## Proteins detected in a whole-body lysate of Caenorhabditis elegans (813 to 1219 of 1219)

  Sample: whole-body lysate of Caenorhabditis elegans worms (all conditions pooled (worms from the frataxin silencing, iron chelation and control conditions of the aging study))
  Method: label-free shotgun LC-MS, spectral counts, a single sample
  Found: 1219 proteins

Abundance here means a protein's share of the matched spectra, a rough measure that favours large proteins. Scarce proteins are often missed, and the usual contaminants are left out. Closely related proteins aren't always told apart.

Rank	Gene	Name	Abundance (%)
813	agl-1	Glycogen debranching enzyme	0.036
814	dct-18	DAF-16/FOXO Controlled, germline Tumor affecting	0.036
815	clec-65	C-type lectin domain-containing protein	0.036
816	nol-58	Nop domain-containing protein	0.036
817	abcf-3	ABC transporter domain-containing protein	0.036
818	eif-2A	Eukaryotic translation initiation factor 2A	0.036
819	eif-2beta	Eukaryotic translation initiation factor 2 subunit 2	0.036
820	gss-1	Glutathione synthetase	0.036
821	ndub-10	NADH dehydrogenase [ubiquinone] 1 beta subcomplex subunit 10	0.036
822	tiar-1	Cytotoxic granule-associated RNA binding protein tiar-1	0.036
823	eif-2gamma	protein-synthesizing GTPase	0.036
824	ubc-13	Ubiquitin-conjugating enzyme E2 13	0.036
825	nprt-1	Nicotinate phosphoribosyltransferase	0.036
826	fars-1	phenylalanine--tRNA ligase	0.036
827	ruvb-2	RuvB-like 2	0.036
828	CELE_Y71F9AL.9	CUE domain-containing protein	0.036
829	szy-2	Protein phosphatase inhibitor 2	0.036
830	Y51H4A.7	Probable urocanate hydratase	0.036
831	uba-2	SUMO-activating enzyme subunit uba-2	0.036
832	lis-1	Lissencephaly-1 homolog	0.036
833	CELE_Y25C1A.13	Delta(3,5)-Delta(2,4)-dienoyl-CoA isomerase, mitochondrial	0.036
834	fard-1	Fatty acyl-CoA reductase	0.036
835	CELE_T12B3.3	GP-PDE domain-containing protein	0.036
836	tbh-1	Tyramine beta-hydroxylase	0.036
837	T03F6.3	Glucosamine-6-phosphate deaminase	0.036
838	otub-1	Ubiquitin thioesterase otubain-like	0.036
839	eif-3.j	Eukaryotic translation initiation factor 3 30 kDa subunit	0.036
840	semo-1	Methanethiol oxidase	0.036
841	mrp-4	Multidrug resistance-associated protein 1	0.036
842	cdr-6	CaDmium Responsive	0.036
843	sftb-1	Splicing factor 3B subunit 1 domain-containing protein	0.036
844	nid-1	Nidogen	0.036
845	nkb-1	Sodium/potassium-transporting ATPase subunit beta-1	0.036
846	ahsa-1	Activator of Hsp90 ATPase AHSA1-like N-terminal domain-containing protein	0.036
847	npp-6	NUP160 middle TPR domain-containing protein	0.036
848	CELE_R09H10.5	EGF-like domain-containing protein	0.036
849	dhs-21	L-xylulose reductase	0.036
850	rho-1	Ras-like GTP-binding protein rhoA	0.036
851	CELE_T25B9.1	Aminotransferase class I/classII large domain-containing protein	0.036
852	wdr-4	tRNA (guanine-N(7)-)-methyltransferase non-catalytic subunit	0.036
853	C01B10.11	DUF7596 domain-containing protein	0.036
854	npp-16	Nuclear pore complex protein npp-16	0.036
855	nkat-3	Kynurenine--oxoglutarate transaminase	0.036
856	noah-1	NOmpA Homolog (Drosophila nompA: no mechanoreceptor potential A)	0.036
857	gpx-5	Glutathione peroxidase	0.036
858	gst-26	glutathione transferase	0.029
859	idhg-2	Isocitrate dehydrogenase	0.029
860	spl-1	Sphingosine-1-phosphate lyase	0.029
861	plst-1	Calponin-homology (CH) domain-containing protein	0.029
862	haf-4	ABC-type antigen peptide transporter	0.029
863	CELE_Y116A8C.27	ATP synthase mitochondrial F1 complex assembly factor 2	0.029
864	CELE_Y105C5B.15	Purple acid phosphatase	0.029
865	dcn-1	Defective in cullin neddylation protein 1	0.029
866	C47B2.2	Phosphoribosyltransferase domain-containing protein	0.029
867	ucr-2.3	Peptidase M16 N-terminal domain-containing protein	0.029
868	lr	Lr protein	0.029
869	glrx-5	Glutaredoxin-related protein 5, mitochondrial	0.029
870	CELE_Y69E1A.5	Phosphatidylethanolamine-binding protein	0.029
871	prmt-7	Protein arginine N-methyltransferase 7	0.029
872	CELE_Y54E5A.5	Polysaccharide biosynthesis domain-containing protein	0.029
873	mec-12	Tubulin alpha-3 chain	0.029
874	C32D5.8	protein-disulfide reductase	0.029
875	ech-2	Enoyl-CoA hydratase domain-containing protein 3, mitochondrial	0.029
876	cri-3	Conserved regulator of innate immunity protein 3	0.029
877	ran-4	Probable nuclear transport factor 2	0.029
878	prdx-3	Probable peroxiredoxin prdx-3	0.029
879	rnp-4	RNA-binding protein rnp-4	0.029
880	hrpa-1	Heterogeneous nuclear ribonucleoprotein A1	0.029
881	CELE_F49C12.7	CHK kinase-like domain-containing protein	0.029
882	csn-6	COP9 signalosome complex subunit 6	0.029
883	CELE_Y71G12B.10	hydroxymethylglutaryl-CoA lyase	0.029
884	cisd-3.2	Iron-binding zinc finger CDGSH type domain-containing protein	0.029
885	cox-6b	Cytochrome oxidase c subunit VIb	0.029
886	eif-3.K	Eukaryotic translation initiation factor 3 subunit K	0.029
887	ndub-8	NADH dehydrogenase [ubiquinone] 1 beta subcomplex subunit 8, mitochondrial	0.029
888	T19H12.2	Acidic leucine-rich nuclear phosphoprotein 32-related protein 2	0.029
889	cmd-1	Calmodulin	0.029
890	ima-3	Importin subunit alpha-3	0.029
891	ned-8	Ubiquitin-like protein NEDD8	0.029
892	pbs-1	Proteasome subunit beta	0.029
893	csn-4	COP9 signalosome complex subunit 4	0.029
894	snu-13	Small nuclear ribonucleoprotein associated homolog 13	0.029
895	cdd-2	Cytidine deaminase	0.029
896	dpy-11	Thioredoxin-related transmembrane protein 1	0.029
897	CELE_F35G12.12	26S proteasome non-ATPase regulatory subunit 5	0.029
898	cpi-1	Cystatin cpi-1	0.029
899	cpz-1	Cathepsin Z-1	0.029
900	dib-1	Thioredoxin-like protein	0.029
901	ugt-12	glucuronosyltransferase	0.029
902	CELE_W08F4.3	Sigma non-opioid intracellular receptor 1	0.029
903	tin-44	Probable mitochondrial import inner membrane translocase subunit tin-44	0.029
904	Y57G11C.3	Putative 6-phosphogluconolactonase	0.029
905	bas-1	Aromatic-L-amino-acid decarboxylase	0.029
906	pbs-2	Proteasome subunit beta	0.029
907	cpr-1	Gut-specific cysteine proteinase	0.029
908	unc-18	Acetylcholine regulator unc-18	0.029
909	clic-1	Clathrin light chain	0.029
910	F36G3.2	Uncharacterized protein F36G3.2	0.029
911	gst-36	Probable glutathione S-transferase gst-36	0.029
912	pfd-4	Probable prefoldin subunit 4	0.029
913	metl-13	Methyltransferase domain-containing protein	0.029
914	eat-3	Dynamin-like GTPase OPA1, mitochondrial	0.029
915	glrx-10	Glutaredoxin-1	0.029
916	gsto-1	Glutathione transferase omega-1	0.029
917	phb-1	Mitochondrial prohibitin complex protein 1	0.029
918	aipl-1	Anaphase-promoting complex subunit 4-like WD40 domain-containing protein	0.029
919	csn-2	COP9 signalosome complex subunit 2	0.029
920	alh-7	Succinate-semialdehyde dehydrogenase, mitochondrial	0.029
921	eif-3.C	Eukaryotic translation initiation factor 3 subunit C	0.029
922	fkb-3	peptidylprolyl isomerase	0.029
923	rpl-38	Large ribosomal subunit protein eL38	0.029
924	CELE_F55B11.2	DUF19 domain-containing protein	0.029
925	CELE_F55B11.3	DUF19 domain-containing protein	0.029
926	ctg-1	Protein ctg-1	0.029
927	cpn-4	Calponin-homology (CH) domain-containing protein	0.029
928	ama-1	DNA-directed RNA polymerase II subunit RPB1	0.029
929	teg-4	Splicing factor 3B subunit 3	0.029
930	cbd-1	Chitin-binding domain protein cbd-1	0.029
931	pqn-59	Prion-like (glutamine/asparagine-rich) domain bearing protein pqn-59	0.029
932	CELE_R119.3	DeHydrogenases, Short chain	0.029
933	rpn-10	26S proteasome non-ATPase regulatory subunit 4	0.029
934	acox-1.1	Acyl-coenzyme A oxidase acox-1.1	0.029
935	CELE_ZK1055.7	Protein F37C4.5	0.029
936	emc-2	ER membrane protein complex subunit 2	0.029
937	map-2	Methionine aminopeptidase 2	0.029
938	ltah-1.1	Aminopeptidase ltah-1.1	0.029
939	srp-1	Serine or cysteine protease inhibitor	0.029
940	air-1	Aurora kinase	0.029
941	eif-2alpha	Eukaryotic translation initiation factor 2 subunit 1	0.029
942	itsn-1	Intersectin-1	0.029
943	gst-28	glutathione transferase	0.029
944	pyk-2	Pyruvate kinase	0.029
945	unc-60	Actin-depolymerizing factor 2, isoform c	0.029
946	maph-1.1	Microtubule-associated protein homolog maph-1.1	0.029
947	sdha-2	Succinate dehydrogenase [ubiquinone] flavoprotein subunit, mitochondrial	0.029
948	CELE_Y50D4B.4	PAW domain-containing protein	0.029
949	argn-1	Arginase	0.029
950	mvk-1	GHMP kinase C-terminal domain-containing protein	0.029
951	CELE_Y38F2AR.12	5-oxoprolinase	0.029
952	saps-1	Serine/threonine-protein phosphatase 6 regulatory subunit	0.029
953	larp-1	La-related protein 1	0.029
954	snx-6	PX domain-containing protein	0.029
955	hrpu-2	RRM domain-containing protein	0.029
956	tufm-1	Elongation factor Tu, mitochondrial	0.029
957	ucr-2.1	Peptidase_M16 domain-containing protein	0.029
958	CELE_T19D12.4	VWFA domain-containing protein	0.029
959	istr-1	IST1 homolog	0.029
960	ran-2	Ran GTPase-activating protein 2	0.029
961	CELE_F38B6.4	Trifunctional purine biosynthetic protein adenosine-3	0.029
962	let-268	Multifunctional procollagen lysine hydroxylase and glycosyltransferase	0.029
963	tsfm-1	Elongation factor Ts, mitochondrial	0.029
964	aman-1	Alpha-mannosidase	0.029
965	npp-3	Nuclear Pore complex Protein	0.029
966	pges-2	Prostaglandin E synthase 2	0.029
967	T16G12.1	Putative aminopeptidase-2	0.029
968	CELE_F08F3.4	L-threonine 3-dehydrogenase, mitochondrial	0.029
969	nuo-6	NADH dehydrogenase [ubiquinone] 1 beta subcomplex subunit 4	0.029
970	CELE_H06H21.8	CHK kinase-like domain-containing protein	0.029
971	F09E5.8	Pyridoxal phosphate homeostasis protein	0.029
972	rml-5	NAD(P)-binding domain-containing protein	0.029
973	asp-14	Peptidase A1 domain-containing protein	0.029
974	sup-36	SUPpressor	0.029
975	agxt-1	Alanine--glyoxylate aminotransferase	0.029
976	gas-1	Probable NADH dehydrogenase [ubiquinone] iron-sulfur protein 2, mitochondrial	0.029
977	cfim-1	Cleavage and polyadenylation specificity factor subunit 5	0.029
978	clec-88	C-type lectin domain-containing protein 88	0.029
979	CELE_F42C5.9	PH domain-containing protein	0.029
980	asp-13	Peptidase A1 domain-containing protein	0.029
981	asb-1	ATP synthase F(0) complex subunit B1, mitochondrial	0.029
982	mek-2	Dual specificity mitogen-activated protein kinase kinase mek-2	0.029
983	disl-2	DIS3-like exonuclease 2	0.029
984	C30G12.2	DeHydrogenases, Short chain	0.029
985	ubh-4	Ubiquitin carboxyl-terminal hydrolase ubh-4	0.029
986	ufd-2	Ubiquitin conjugation factor E4 ufd-2	0.029
987	fntb-1	Protein farnesyltransferase subunit beta	0.029
988	eppl-1	Ethanolamine-phosphate phospho-lyase homolog 1	0.029
989	gpdh-3	Probable glycerol-3-phosphate dehydrogenase, mitochondrial	0.029
990	smo-1	Small ubiquitin-related modifier	0.029
991	dpy-18	Prolyl 4-hydroxylase subunit alpha-1	0.029
992	ZK673.2	Probable adenylate kinase isoenzyme ZK673.2	0.029
993	pdi-6	Protein disulfide-isomerase A6 homolog	0.029
994	cht-1	Probable endochitinase	0.029
995	txdc-9	Thioredoxin domain-containing protein 9	0.029
996	nduf-11	Complex I-B14.7	0.029
997	C29F5.1	START domain-containing protein	0.029
998	C34C12.8	GrpE protein homolog, mitochondrial	0.029
999	pmp-2	Peroxisomal Membrane Protein related	0.029
1000	CELE_E02D9.1	K Homology domain-containing protein	0.022
1001	CELE_F20D1.3	Protein Skeletor	0.022
1002	mrps-5	Small ribosomal subunit protein uS5m	0.022
1003	rae-1	mRNA export factor rae-1	0.022
1004	nubp-1	Cytosolic Fe-S cluster assembly factor NUBP1 homolog	0.022
1005	clp-4	Calpain clp-4	0.022
1006	rpb-3	DNA-directed RNA polymerase RpoA/D/Rpb3-type domain-containing protein	0.022
1007	ptpn-22	Protein-tyrosine-phosphatase	0.022
1008	vps-13a	Vacuolar protein sorting-associated protein 13	0.022
1009	psme-3	Proteasome activator complex subunit 3	0.022
1010	zwl-1	Protein zwilch homolog	0.022
1011	CELE_Y39G10AR.9	WD_REPEATS_REGION domain-containing protein	0.022
1012	cest-32	Carboxylic ester hydrolase	0.022
1013	npp-13	Nuclear pore protein	0.022
1014	txdc-17	Thioredoxin domain-containing protein 17	0.022
1015	CELE_Y71H2AM.20	Serine/threonine-protein phosphatase 2A activator	0.022
1016	lec-4	Galectin	0.022
1017	unc-27	Troponin I 2	0.022
1018	snx-1	PX domain-containing protein	0.022
1019	sqd-1	RRM domain-containing protein	0.022
1020	deps-1	P-granule-associated protein deps-1	0.022
1021	cdap-2	SH3 domain-containing protein	0.022
1022	mmaa-1	Methylmalonic aciduria type A homolog, mitochondrial	0.022
1023	erp-44.1	Thioredoxin domain-containing protein	0.022
1024	ugt-47	Putative UDP-glucuronosyltransferase ugt-47	0.022
1025	sec-11	Signal peptidase complex catalytic subunit SEC11	0.022
1026	rhi-1	Probable rho GDP-dissociation inhibitor	0.022
1027	atad-3	ATPase family AAA domain-containing protein 3	0.022
1028	pycr-4	Putative pyrroline-5-carboxylate reductase 4	0.022
1029	ifet-1	Translational repressor ifet-1	0.022
1030	lys-4	LYSozyme	0.022
1031	nst-1	Guanine nucleotide-binding protein-like 3 homolog	0.022
1032	CELE_K02F3.9	DUF148 domain-containing protein	0.022
1033	K02F3.2	Probable calcium-binding mitochondrial carrier K02F3.2	0.022
1034	mek-1	Dual specificity mitogen-activated protein kinase kinase mek-1	0.022
1035	epi-1	Laminin-like protein epi-1	0.022
1036	gst-4	Glutathione S-transferase 4	0.022
1037	ttr-15	Transthyretin-like protein 15	0.022
1038	pat-3	Integrin beta pat-3	0.022
1039	hex-1	Beta-hexosaminidase A	0.022
1040	dgn-1	Dystroglycan 1	0.022
1041	C37C3.2	Eukaryotic translation initiation factor 5	0.022
1042	CELE_R09F10.1	Papain family cysteine protease	0.022
1043	lbp-4	Fatty acid-binding protein homolog 4	0.022
1044	CELE_W04G3.5	Ribose-phosphate pyrophosphokinase N-terminal domain-containing protein	0.022
1045	zmp-4	Peptidase metallopeptidase domain-containing protein	0.022
1046	CELE_ZC373.2	Secreted protein	0.022
1047	upp-1	Uridine and thymidine phosphorylase	0.022
1048	ndub-6	NADH dehydrogenase [ubiquinone] 1 beta subcomplex subunit 6	0.022
1049	cyp-25a2	Cytochrome P450	0.022
1050	cyp-13A6	Putative cytochrome P450 CYP13A6	0.022
1051	dcap-1	mRNA-decapping enzyme 1	0.022
1052	F08B12.4	Uncharacterized protein F08B12.4	0.022
1053	CELE_Y53G8AR.6	SAP domain-containing protein	0.022
1054	CELE_R06C1.4	RRM domain-containing protein	0.022
1055	sem-5	Sex muscle abnormal protein 5	0.022
1056	far-2	Fatty-acid and retinol-binding protein 2	0.022
1057	rpl-36A	Large ribosomal subunit protein eL42	0.022
1058	CELE_F36A2.7	Cytochrome c oxidase subunit 4	0.022
1059	ntl-9	CCR4-NOT transcription complex subunit 9	0.022
1060	sly-1	Sec1 family domain-containing protein 1	0.022
1061	ttr-35	Transthyretin-like family protein	0.022
1062	twf-2	Twinfilin	0.022
1063	CELE_F52A8.1	Uncharacterized protein	0.022
1064	dao-3	C-1-tetrahydrofolate synthase, cytoplasmic	0.022
1065	ran-5	RanBD1 domain-containing protein	0.022
1066	trap-2	Translocon-associated protein subunit beta	0.022
1067	spp-3	Saposin B-type domain-containing protein	0.022
1068	dlc-1	Dynein light chain 1, cytoplasmic	0.022
1069	mppb-1	Mitochondrial-processing peptidase subunit beta	0.022
1070	CELE_T12D8.10	BolA family protein	0.022
1071	C01G10.7	Citramalyl-CoA lyase, mitochondrial	0.022
1072	CELE_F25H2.4	MPN domain-containing protein	0.022
1073	clec-91	C-type lectin domain-containing protein 91	0.022
1074	kdp-1	KASH (Klarsicht/ANC-1/Syne Homology) Domain Protein	0.022
1075	trap-1	Translocon-associated protein subunit alpha	0.022
1076	try-14	Peptidase S1 domain-containing protein	0.022
1077	gst-39	glutathione transferase	0.022
1078	C24G6.8	Probable peptidyl-tRNA hydrolase 2	0.022
1079	cey-1	CSD domain-containing protein	0.022
1080	CELE_Y47G6A.18	Golgi phosphoprotein 3 homolog sauron	0.022
1081	ule-4	UPF0375 protein ule-4	0.022
1082	tyms-1	Thymidylate synthase	0.022
1083	art-1	Probable very-long-chain enoyl-CoA reductase art-1	0.022
1084	faxc-1	GST N-terminal domain-containing protein	0.022
1085	emb-4	Intron-binding protein aquarius	0.022
1086	skr-4	Skp1-related protein	0.022
1087	faah-4	Monoglyceride lipase faah-4	0.022
1088	noah-2	PAN domain protein	0.022
1089	F52B11.2	Probable phosphomannomutase	0.022
1090	CELE_T16G1.6	CHK kinase-like domain-containing protein	0.022
1091	CELE_Y7A5A.1	Delta(24)-sterol reductase	0.022
1092	snx-3	Sorting nexin-3	0.022
1093	bub-3	Mitotic checkpoint protein bub-3	0.022
1094	oig-2	Ig-like domain-containing protein	0.022
1095	arx-5	Probable actin-related protein 2/3 complex subunit 3	0.022
1096	tbb-2	Tubulin beta-2 chain	0.022
1097	arf-1	ADP-ribosylation factor 1-like 2	0.022
1098	CELE_F17C8.9	Aspartate dehydrogenase domain-containing protein	0.022
1099	tspo-1	TspO/MBR family protein	0.022
1100	CELE_R08F11.4	Methyltransferase domain-containing protein	0.022
1101	hpo-18	ATP synthase subunit epsilon, mitochondrial	0.022
1102	ttr-6	Transthyretin-like family protein	0.022
1103	osm-11	Notch ligand osm-11	0.022
1104	uev-1	Ubiquitin-conjugating enzyme E2 variant 1	0.022
1105	CELE_F46G10.1	BTB domain-containing protein	0.022
1106	cchl-1	Probable holocytochrome-c-type synthase	0.022
1107	CELE_F41G3.6	DUF2013 domain-containing protein	0.022
1108	ife-3	Eukaryotic translation initiation factor 4E-3	0.022
1109	srp-6	Serine or cysteine protease inhibitor	0.022
1110	alp-1	PDZ and LIM domain protein Zasp	0.022
1111	sma-1	Spectrin beta chain	0.022
1112	R151.8A	R151.8A protein	0.022
1113	unc-45	UNC-45	0.022
1114	egl-30	Guanine nucleotide-binding protein subunit alpha	0.022
1115	gyg-1	Glycogenin-1	0.022
1116	CELE_T23E7.2	Aggrecan core protein	0.022
1117	lmd-3	Oxidation resistance protein 1	0.022
1118	irg-8	CUB_2 domain-containing protein	0.022
1119	swsn-1	SWI/SNF complex subunit SMARCC2	0.022
1120	mpst-3	thiosulfate sulfurtransferase	0.022
1121	npp-11	Nsp1_C domain-containing protein	0.022
1122	ddo-3	D-aspartate oxidase 3	0.022
1123	emr-1	Emerin homolog 1	0.022
1124	prmt-9	PRotein arginine MethylTransferase	0.022
1125	ZK1073.1	Uncharacterized protein ZK1073.1	0.022
1126	CELE_F25G6.9	Signal recognition particle 14 kDa protein	0.022
1127	attf-2	AT hook Transcription Factor family	0.022
1128	C29F7.2	CHK kinase-like domain-containing protein	0.022
1129	hda-1	Histone deacetylase 1	0.022
1130	copz-1	Probable coatomer subunit zeta	0.022
1131	CELE_Y57G11B.5	DUF19 domain-containing protein	0.022
1132	nog-1	Nucleolar GTP-binding protein 1	0.022
1133	cpf-2	RRM domain-containing protein	0.022
1134	CELE_Y48G10A.1	S-formylglutathione hydrolase	0.022
1135	pat-10	EF-hand domain-containing protein	0.022
1136	alg-1	Protein argonaute-1	0.022
1137	tbc-14	TBC1 domain family member 15	0.022
1138	glh-2	ATP-dependent RNA helicase glh-2	0.022
1139	ctl-2	Peroxisomal catalase 1	0.022
1140	CELE_Y47G6A.21	DeHydrogenases, Short chain	0.022
1141	mca-2	Calcium-transporting ATPase	0.022
1142	mtrr-1	Methionine synthase reductase	0.022
1143	rfl-1	NEDD8-activating enzyme E1 catalytic subunit	0.022
1144	nsf-1	Vesicle-fusing ATPase	0.022
1145	ugt-19	glucuronosyltransferase	0.022
1146	mrp-7	Multidrug resistance protein mrp-7	0.022
1147	nkb-3	Probable sodium/potassium-transporting ATPase subunit beta-3	0.022
1148	pgp-2	ABC-type xenobiotic transporter	0.022
1149	CELE_T07C4.3	ANK_REP_REGION domain-containing protein	0.022
1150	chp-1	Cysteine and histidine-rich domain-containing protein 1	0.022
1151	CELE_Y47G6A.33	C6 domain-containing protein	0.022
1152	srp-7	Serpin domain-containing protein	0.022
1153	unc-57	Endophilin-A homolog	0.022
1154	CELE_F40G9.17	26S proteasome non-ATPase regulatory subunit 10	0.022
1155	laf-1	ATP-dependent RNA helicase laf-1	0.022
1156	unc-70	Spectrin beta chain	0.022
1157	dnc-1	Dynactin subunit 1	0.022
1158	CELE_ZK1307.8	Glucosidase 2 subunit beta	0.022
1159	fars-2	phenylalanine--tRNA ligase	0.022
1160	arl-8	ADP-ribosylation factor-like protein 8B	0.022
1161	skr-7	Skp1-related protein	0.022
1162	CELE_ZK228.3	YitH/HolE acetyltransferase (GNAT) domain-containing protein	0.022
1163	ttr-47	Transthyretin-like family protein	0.022
1164	CELE_F35D11.4	CYTH domain-containing protein	0.022
1165	acox-1.2	Acyl-coenzyme A oxidase acox-1.2	0.022
1166	ttll-12	Tubulin--tyrosine ligase-like protein 12	0.022
1167	dhs-6	Hydroxysteroid dehydrogenase-like protein 2	0.022
1168	tax-6	Serine/threonine-protein phosphatase 2B catalytic subunit	0.022
1169	rpb-2	DNA-directed RNA polymerase II subunit RPB2	0.022
1170	cul-1	Cullin-1	0.022
1171	faah-1	Fatty acid amide hydrolase 1	0.022
1172	rml-4	dTDP-D-glucose 4,6-dehydratase	0.022
1173	nuc-1	Deoxyribonuclease-2	0.022
1174	aos-1	SUMO-activating enzyme subunit aos-1	0.022
1175	fubl-1	K Homology domain-containing protein	0.022
1176	dohh-1	Deoxyhypusine hydroxylase	0.022
1177	hrg-7	Aspartic protease 10	0.022
1178	C15H9.9	Protein sleepless	0.022
1179	xpo-7	Exportin-7	0.022
1180	mans-2	Mannosyl-oligosaccharide 1,2-alpha-mannosidase mans-2	0.022
1181	asg-2	Probable ATP synthase subunit g 2, mitochondrial	0.022
1182	acs-22	Very long-chain fatty acid transport protein	0.022
1183	gst-42	Probable maleylacetoacetate isomerase	0.022
1184	pkc-3	Protein kinase C-like 3	0.022
1185	crld-1	Protein disulfide isomerase crld-1	0.022
1186	eif-3.G	Eukaryotic translation initiation factor 3 subunit G	0.022
1187	cee-1	Conserved Edge Expressed protein	0.022
1188	thn-2	Pathogenesis-related protein 5-like	0.022
1189	CELE_F28H7.3	Fungal lipase-type domain-containing protein	0.022
1190	lsm-4	Probable U6 snRNA-associated Sm-like protein LSm4	0.022
1191	sahd-1	Deoxynucleoside triphosphate triphosphohydrolase sahd-1	0.022
1192	glod-4	Glyoxalase 1	0.022
1193	dnc-2	Probable dynactin subunit 2	0.022
1194	ttr-2	Transthyretin-like protein 2	0.022
1195	eelo-2	Peptidase M3A/M3B catalytic domain-containing protein	0.022
1196	hcp-1	HoloCentric chromosome binding Protein	0.022
1197	nft-1	Nitrilase and fragile histidine triad fusion protein NitFhit	0.022
1198	pid-3	Protein pid-3	0.022
1199	deb-1	Vinculin	0.022
1200	unc-32	V-type proton ATPase 116 kDa subunit a 1	0.022
1201	famh-136	FAM161 homolog famh-136	0.022
1202	R107.2	ATP-dependent (S)-NAD(P)H-hydrate dehydratase	0.022
1203	C14B9.2	Probable protein disulfide-isomerase A4	0.022
1204	F42H10.6	Putative esterase F42H10.6	0.022
1205	ubc-7	Probable ubiquitin-conjugating enzyme E2 7	0.022
1206	let-70	Ubiquitin-conjugating enzyme E2 2	0.022
1207	CELE_F53F1.3	NADP-dependent oxidoreductase domain-containing protein	0.022
1208	cpr-4	Cathepsin B-like cysteine proteinase 4	0.022
1209	klc-2	Kinesin light chain	0.022
1210	mag-1	Protein mago nashi homolog	0.022
1211	ppm-2	Probable protein phosphatase 2C T23F11.1	0.022
1212	F13E6.1	Uncharacterized protein F13E6.1	0.022
1213	clec-41	Cubilin	0.022
1214	egg-6	Leucine-rich repeat-containing protein egg-6	0.022
1215	djr-1.1	Glutathione-independent glyoxalase DJR-1.1	0.022
1216	csn-5	COP9 signalosome complex subunit 5	0.022
1217	aprt-1	Adenine phosphoribosyltransferase	0.022
1218	C50B6.7	Alpha-amylase	0.022
1219	ubxn-1	UBX domain-containing protein 1	0.022